Protein content of pooled human adrenal medulla tissue (rows 1–242 of 2427)

Adrenal medulla was dissected under a stereomicroscope from adrenal glands removed during adrenalectomy or nephrectomy and pooled from ten donors to serve as normal chromaffin tissue. The pooled tissue was lysed in deoxycholate detergent and digested with trypsin without any membrane or glycopeptide enrichment, so the sample reflects the whole tissue lysate. Chromaffin cells of the medulla make and store catecholamines in secretory granules.

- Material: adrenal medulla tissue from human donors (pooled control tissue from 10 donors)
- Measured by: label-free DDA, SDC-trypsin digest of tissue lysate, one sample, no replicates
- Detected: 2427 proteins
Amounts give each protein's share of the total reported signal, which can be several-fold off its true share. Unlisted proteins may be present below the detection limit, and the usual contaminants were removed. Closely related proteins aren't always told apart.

1. Hemoglobin subunit beta (HBB): 22%
2. Hemoglobin subunit alpha (HBA1): 12%
3. Albumin (ALB): 7.2%
4. Actin, cytoplasmic 2 (ACTG1): 1.8%
5. Aldo-keto reductase family 1 member B1 (AKR1B1): 1.4%
6. Secretogranin-1 (CHGB): 1.3%
7. 60 kDa heat shock protein, mitochondrial (HSPD1): 1.1%
8. Glyceraldehyde-3-phosphate dehydrogenase (GAPDH): 1.1%
9. Fibrinogen beta chain (FGB): 1%
10. Chromogranin-A (CHGA): 0.97%
11. Steroid 17-alpha-hydroxylase/17,20 lyase (CYP17A1): 0.95%
12. Histone H2A type 1-J (H2AC14/H2AC12/H2AJ/…): 0.83%
13. Actin, alpha cardiac muscle 1 (ACTC1/ACTA1): 0.74%
14. Myosin-9 (MYH9): 0.72%
15. Fibrinogen alpha chain (FGA): 0.71%
16. Phosphatidylethanolamine-binding protein 1 (PEBP1): 0.68%
17. Epoxide hydrolase 1 (EPHX1): 0.62%
18. Hemoglobin subunit delta (HBD): 0.62%
19. Tubulin alpha-1B chain (TUBA1B): 0.61%
20. Carbonic anhydrase 1 (CA1): 0.6%
21. Cholesterol side-chain cleavage enzyme, mitochondrial (CYP11A1): 0.57%
22. ATP synthase F(1) complex subunit alpha, mitochondrial (ATP5F1A): 0.56%
23. Immunoglobulin heavy constant gamma 1 (IGHG1): 0.56%
24. Fibrinogen gamma chain (FGG): 0.55%
25. ATP synthase F(1) complex subunit beta, mitochondrial (ATP5F1B): 0.51%
26. Superoxide dismutase [Cu-Zn] (SOD1): 0.5%
27. Histone H2B type 1-L (H2BC13/H2BC14/H2BC15/…): 0.47%
28. Cathepsin D (CTSD): 0.46%
29. Collagen alpha-3(VI) chain (COL6A3): 0.46%
30. Tyrosine 3-monooxygenase (TH): 0.45%
31. Talin-1 (TLN1): 0.43%
32. Secretogranin-2 (SCG2): 0.43%
33. Phosphoglycerate kinase 1 (PGK1): 0.41%
34. Myosin-11 (MYH11): 0.41%
35. Cytochrome P450 11B1, mitochondrial (CYP11B1): 0.4%
36. Histone H3.3 (H3-3A): 0.4%
37. Apolipoprotein A-I (APOA1): 0.38%
38. Serotransferrin (TF): 0.37%
39. Peroxiredoxin-2 (PRDX2): 0.36%
40. Triosephosphate isomerase (TPI1): 0.35%
41. Alpha-actinin-4 (ACTN4): 0.32%
42. Annexin A2 (ANXA2/ANXA2P2): 0.32%
43. Vimentin (VIM): 0.31%
44. Stress-70 protein, mitochondrial (HSPA9): 0.31%
45. Tubulin beta-4B chain (TUBB4B): 0.31%
46. Pyruvate kinase PKM (PKM): 0.29%
47. 3 beta-hydroxysteroid dehydrogenase/Delta 5-->4-isomerase type 2 (HSD3B2/HSD3B1): 0.29%
48. All-trans-retinol dehydrogenase [NAD(+)] ADH1B (ADH1B/ADH1A): 0.29%
49. Annexin A5 (ANXA5): 0.28%
50. Dopamine beta-hydroxylase (DBH): 0.28%
51. Spectrin alpha chain, non-erythrocytic 1 (SPTAN1): 0.27%
52. Clathrin heavy chain 1 (CLTC): 0.26%
53. Filamin-A (FLNA): 0.25%
54. Peptidyl-prolyl cis-trans isomerase A (PPIA): 0.24%
55. Sulfotransferase 2A1 (SULT2A1): 0.24%
56. Peroxiredoxin-6 (PRDX6): 0.24%
57. Glutathione S-transferase P (GSTP1): 0.23%
58. 14-3-3 protein zeta/delta (YWHAZ): 0.23%
59. Putative elongation factor 1-alpha-like 3 (EEF1A1P5/EEF1A1): 0.23%
60. Macrophage migration inhibitory factor (MIF): 0.22%
61. Peroxiredoxin-5, mitochondrial (PRDX5): 0.22%
62. 2,4-dienoyl-CoA reductase [(3E)-enoyl-CoA-producing], mitochondrial (DECR1): 0.21%
63. Glucose-6-phosphate isomerase (GPI): 0.21%
64. NADPH:adrenodoxin oxidoreductase, mitochondrial (FDXR): 0.19%
65. Histone H4 (H4C1): 0.18%
66. Lon protease homolog, mitochondrial (LONP1): 0.18%
67. L-lactate dehydrogenase A chain (LDHA): 0.17%
68. Clusterin (CLU): 0.17%
69. Complement C3 (C3): 0.17%
70. Rab GDP dissociation inhibitor beta (GDI2): 0.16%
71. Alpha-enolase (ENO1): 0.16%
72. Acetyl-CoA acetyltransferase, mitochondrial (ACAT1): 0.16%
73. Thioredoxin-dependent peroxide reductase, mitochondrial (PRDX3): 0.16%
74. Synaptic vesicle membrane protein VAT-1 homolog (VAT1): 0.16%
75. Annexin A6 (ANXA6): 0.16%
76. Heat shock protein HSP 90-alpha (HSP90AA1): 0.15%
77. Steroid 21-hydroxylase (CYP21A2): 0.14%
78. Endoplasmin (HSP90B1): 0.14%
79. Band 3 anion transport protein (SLC4A1): 0.14%
80. Biglycan (BGN): 0.14%
81. Heat shock 70 kDa protein 1B (HSPA1B/HSPA1A): 0.14%
82. Neuroblast differentiation-associated protein AHNAK (AHNAK): 0.14%
83. Aspartate aminotransferase, mitochondrial (GOT2): 0.14%
84. Glutathione S-transferase A1 (GSTA1/GSTA2/GSTA3): 0.14%
85. 14-3-3 protein epsilon (YWHAE): 0.14%
86. Trifunctional enzyme subunit alpha, mitochondrial (HADHA): 0.13%
87. Transketolase (TKT): 0.13%
88. Spectrin beta chain, non-erythrocytic 1 (SPTBN1): 0.13%
89. Aldehyde dehydrogenase, mitochondrial (ALDH2): 0.13%
90. Protein disulfide-isomerase (P4HB): 0.13%
91. Immunoglobulin heavy constant alpha 1 (IGHA1): 0.13%
92. Protein disulfide-isomerase A3 (PDIA3): 0.13%
93. Heterogeneous nuclear ribonucleoprotein K (HNRNPK): 0.13%
94. Alpha-actinin-1 (ACTN1): 0.13%
95. Tropomyosin alpha-4 chain (TPM4): 0.13%
96. Protein disulfide-isomerase A6 (PDIA6): 0.13%
97. 10 kDa heat shock protein, mitochondrial (HSPE1): 0.13%
98. Dihydropyrimidinase-related protein 2 (DPYSL2): 0.12%
99. Collagen alpha-1(VI) chain (COL6A1): 0.12%
100. Alpha-2-macroglobulin (A2M): 0.12%
101. Citrate synthase, mitochondrial (CS): 0.12%
102. Cytoplasmic dynein 1 heavy chain 1 (DYNC1H1): 0.12%
103. Transgelin (TAGLN): 0.12%
104. Vinculin (VCL): 0.12%
105. Phosphoglycerate mutase 1 (PGAM1): 0.12%
106. L-lactate dehydrogenase B chain (LDHB): 0.11%
107. Immunoglobulin kappa constant (IGKC): 0.11%
108. Basement membrane-specific heparan sulfate proteoglycan core protein (HSPG2): 0.11%
109. Cofilin-1 (CFL1): 0.11%
110. Very long-chain specific acyl-CoA dehydrogenase, mitochondrial (ACADVL): 0.11%
111. Prelamin-A/C (LMNA): 0.11%
112. Proteasome activator complex subunit 2 (PSME2): 0.11%
113. Fructose-bisphosphate aldolase A (ALDOA): 0.11%
114. Cytochrome c oxidase subunit 5A, mitochondrial (COX5A): 0.1%
115. Elongation factor Tu, mitochondrial (TUFM): 0.1%
116. Galectin-1 (LGALS1): 0.1%
117. Glutathione S-transferase 3, mitochondrial (MGST3): 0.1%
118. Cytochrome b5 type B (CYB5B): 0.1%
119. Apolipoprotein B-100 (APOB): 0.1%
120. Creatine kinase B-type (CKB): 0.1%
121. Gelsolin (GSN): 0.1%
122. Aldehyde dehydrogenase 1A1 (ALDH1A1): 0.1%
123. Ubiquitin-like modifier-activating enzyme 1 (UBA1): 0.1%
124. Complement C4-A (C4A): 0.099%
125. Ezrin (EZR): 0.099%
126. Elongation factor 2 (EEF2): 0.098%
127. Electron transfer flavoprotein subunit alpha, mitochondrial (ETFA): 0.097%
128. Beta-2-microglobulin (B2M): 0.097%
129. Calmodulin-3 (CALM3/CALM2/CALM1): 0.096%
130. Isocitrate dehydrogenase [NADP] cytoplasmic (IDH1): 0.096%
131. Endoplasmic reticulum chaperone BiP (HSPA5): 0.093%
132. Plectin (PLEC): 0.093%
133. Fibrillin-1 (FBN1): 0.093%
134. Malate dehydrogenase, mitochondrial (MDH2): 0.092%
135. Tubulin beta chain (TUBB): 0.091%
136. Alpha-1-antitrypsin (SERPINA1): 0.09%
137. Myosin-10 (MYH10): 0.09%
138. Aldehyde oxidase (AOX1): 0.089%
139. Fumarate hydratase, mitochondrial (FH): 0.089%
140. Fibronectin (FN1): 0.088%
141. Carbonic anhydrase 2 (CA2): 0.088%
142. Heat shock cognate 71 kDa protein (HSPA8): 0.088%
143. Dolichyl-diphosphooligosaccharide--protein glycosyltransferase subunit 1 (RPN1): 0.088%
144. Ankyrin-1 (ANK1): 0.088%
145. Spectrin alpha chain, erythrocytic 1 (SPTA1): 0.087%
146. Calponin-1 (CNN1): 0.087%
147. Transitional endoplasmic reticulum ATPase (VCP): 0.087%
148. ADP/ATP translocase 1 (SLC25A4): 0.085%
149. Non-selective voltage-gated ion channel VDAC1 (VDAC1): 0.084%
150. Prohibitin 1 (PHB1): 0.081%
151. Hydroxysteroid dehydrogenase-like protein 2 (HSDL2): 0.08%
152. Prohibitin-2 (PHB2): 0.078%
153. Tripeptidyl-peptidase 1 (TPP1): 0.077%
154. Delta-aminolevulinic acid dehydratase (ALAD): 0.076%
155. Heat shock protein beta-1 (HSPB1): 0.076%
156. Peroxisomal multifunctional enzyme type 2 (HSD17B4): 0.075%
157. Aconitate hydratase, mitochondrial (ACO2): 0.074%
158. Dihydrolipoyl dehydrogenase, mitochondrial (DLD): 0.073%
159. Transgelin-2 (TAGLN2): 0.072%
160. Immunoglobulin lambda constant 1 (IGLC1/IGLL5): 0.071%
161. Enoyl-CoA hydratase, mitochondrial (ECHS1): 0.071%
162. Ras GTPase-activating-like protein IQGAP1 (IQGAP1): 0.07%
163. Moesin (MSN): 0.07%
164. Prolargin (PRELP): 0.069%
165. Myosin light polypeptide 6 (MYL6/MYL6B): 0.069%
166. Cocaine- and amphetamine-regulated transcript protein (CARTPT): 0.067%
167. Lumican (LUM): 0.065%
168. Hemoglobin subunit gamma-1 (HBG1/HBG2): 0.064%
169. Hydroxyacyl-coenzyme A dehydrogenase, mitochondrial (HADH): 0.063%
170. Filamin-B (FLNB): 0.062%
171. Synaptic vesicle membrane protein VAT-1 homolog-like (VAT1L): 0.062%
172. Leucine-rich PPR motif-containing protein, mitochondrial (LRPPRC): 0.061%
173. Cullin-associated NEDD8-dissociated protein 1 (CAND1): 0.06%
174. Hemopexin (HPX): 0.06%
175. Tubulin alpha-1A chain (TUBA1A/TUBA3D/TUBA3C/…): 0.06%
176. Annexin A1 (ANXA1): 0.059%
177. Ribonuclease inhibitor (RNH1): 0.059%
178. Aldo-keto reductase family 1 member A1 (AKR1A1): 0.059%
179. Profilin-1 (PFN1): 0.059%
180. T-complex protein 1 subunit eta (CCT7): 0.058%
181. Glutamate dehydrogenase 1, mitochondrial (GLUD1): 0.058%
182. Adrenodoxin, mitochondrial (FDX1): 0.058%
183. Small ribosomal subunit protein uS2 (RPSA): 0.058%
184. Apolipoprotein A-II (APOA2): 0.057%
185. Histone H3.1 (H3C1/H3-5/H3-4): 0.057%
186. Adenylyl cyclase-associated protein 1 (CAP1): 0.057%
187. ATP synthase peripheral stalk subunit OSCP, mitochondrial (ATP5PO): 0.056%
188. 3-hydroxyacyl-CoA dehydrogenase type-2 (HSD17B10): 0.055%
189. Parkinson disease protein 7 (PARK7): 0.054%
190. Serine/threonine-protein phosphatase 2A 65 kDa regulatory subunit A alpha isoform (PPP2R1A): 0.053%
191. Gamma-enolase (ENO2): 0.053%
192. Tubulin beta-8 chain (TUBB8): 0.052%
193. Protein NDRG2 (NDRG2): 0.052%
194. Immunoglobulin heavy constant gamma 2 (IGHG2): 0.051%
195. Cytoplasmic aconitate hydratase (ACO1): 0.051%
196. ADP-ribosylation factor 1 (ARF1/ARF3): 0.051%
197. Spectrin beta chain, erythrocytic (SPTB): 0.051%
198. Glyoxylate reductase/hydroxypyruvate reductase (GRHPR): 0.051%
199. Malate dehydrogenase, cytoplasmic (MDH1): 0.051%
200. Trifunctional enzyme subunit beta, mitochondrial (HADHB): 0.05%
201. Dolichyl-diphosphooligosaccharide--protein glycosyltransferase subunit 2 (RPN2): 0.05%
202. 3-hydroxyisobutyrate dehydrogenase, mitochondrial (HIBADH): 0.05%
203. Delta(3,5)-Delta(2,4)-dienoyl-CoA isomerase, mitochondrial (ECH1): 0.049%
204. Saccharopine dehydrogenase-like oxidoreductase (SCCPDH): 0.048%
205. Proenkephalin-A (PENK): 0.047%
206. Collagen alpha-2(VI) chain (COL6A2): 0.047%
207. Glutathione S-transferase Mu 4 (GSTM4): 0.046%
208. Plastin-2 (LCP1): 0.046%
209. Neuroendocrine protein 7B2 (SCG5): 0.045%
210. V-type proton ATPase catalytic subunit A (ATP6V1A): 0.045%
211. Delta(24)-sterol reductase (DHCR24): 0.045%
212. Cytochrome b-c1 complex subunit 1, mitochondrial (UQCRC1): 0.045%
213. Eukaryotic translation initiation factor 5A-1 (EIF5A/EIF5AL1/EIF5A2): 0.044%
214. NADPH--cytochrome P450 reductase (POR): 0.044%
215. ADP/ATP translocase 3 (SLC25A6): 0.043%
216. Polypyrimidine tract-binding protein 1 (PTBP1): 0.043%
217. Coagulation factor XIII A chain (F13A1): 0.042%
218. Tubulin beta-3 chain (TUBB3): 0.042%
219. Glutathione S-transferase Mu 2 (GSTM2): 0.042%
220. 2-oxoglutarate dehydrogenase complex component E1 (OGDH): 0.041%
221. Protein S100-A12 (S100A12): 0.041%
222. Alpha-internexin (INA): 0.04%
223. Large ribosomal subunit protein P1 (RPLP1): 0.04%
224. Guanine nucleotide-binding protein G(I)/G(S)/G(T) subunit beta-2 (GNB2): 0.04%
225. Calnexin (CANX): 0.04%
226. Adenosine 5'-monophosphoramidase HINT1 (HINT1): 0.04%
227. 3-ketoacyl-CoA thiolase, mitochondrial (ACAA2): 0.04%
228. Collagen alpha-1(XIV) chain (COL14A1): 0.04%
229. Actin, cytoplasmic 1 (ACTB): 0.039%
230. Ubiquitin carboxyl-terminal hydrolase isozyme L1 (UCHL1): 0.039%
231. Catalase (CAT): 0.039%
232. Laminin subunit beta-2 (LAMB2): 0.039%
233. Haptoglobin (HP): 0.039%
234. Cytochrome b-c1 complex subunit 2, mitochondrial (UQCRC2): 0.039%
235. Myosin regulatory light chain 12A (MYL12A/MYL12B): 0.038%
236. T-complex protein 1 subunit gamma (CCT3): 0.038%
237. Myeloperoxidase (MPO): 0.038%
238. GTP-binding nuclear protein Ran (RAN): 0.038%
239. Electron transfer flavoprotein subunit beta (ETFB): 0.038%
240. Superoxide dismutase [Mn], mitochondrial (SOD2): 0.037%
241. Nucleophosmin (NPM1): 0.037%
242. Peroxiredoxin-1 (PRDX1): 0.037%

Chromaffin cell proteins rank high, including the granule proteins chromogranin A, secretogranin-1 and secretogranin-2 and the catecholamine enzymes tyrosine hydroxylase and dopamine beta-hydroxylase. Hemoglobin, albumin and fibrinogen lead the list because the tissue holds blood. Steroidogenic enzymes of the adrenal cortex (CYP17A1, CYP11A1, CYP11B1, HSD3B2) are also prominent, which points to cortical tissue carried over during hand dissection.